## CG5787, isoform A (CG5787), Drosophila melanogaster

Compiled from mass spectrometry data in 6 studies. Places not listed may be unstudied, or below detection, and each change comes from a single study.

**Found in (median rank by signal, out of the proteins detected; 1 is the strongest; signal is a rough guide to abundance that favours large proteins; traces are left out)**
S2R+ cells: #1000 of 4200 (1 study)
whole body: #2200 of 3100 (1 study)

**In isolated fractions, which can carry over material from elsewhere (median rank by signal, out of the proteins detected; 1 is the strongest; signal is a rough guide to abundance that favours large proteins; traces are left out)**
S2 cells, lipid droplets: #330 of 4100 (1 study)
embryo, nucleus: #330 of 3600 (1 study)
embryo, nuclear matrix: #290 of 1300 (1 study)

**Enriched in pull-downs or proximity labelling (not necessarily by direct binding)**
NeutrAvidin pull-downs of biotinylated proteins from fat body of Drosophila melanogaster larvae 0 h after wing imaginal disc ablation | cytosolic V5-TurboID vs lacZ without TurboID | 4.2-fold (n=3)
GFP-trap pull-downs from Drosophila S2R+ cells | Myc-GFP-Hakai long pull-down vs Myc-GFP alone | 2.1-fold (n=2)